# Plasmodium falciparum Sir2B NAD-dependent protein deacetylase Sir2B

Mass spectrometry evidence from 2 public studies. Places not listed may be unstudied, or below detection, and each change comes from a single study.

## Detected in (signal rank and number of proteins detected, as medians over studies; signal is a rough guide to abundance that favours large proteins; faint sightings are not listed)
• cultured cells: rank 1700 of 4100 (1 study)
• gametocytes: rank 2900 of 4300 (1 study)
• asexual blood stage (Plasmodium falciparum with Homo sapiens): rank 4100 of 5900 (1 study)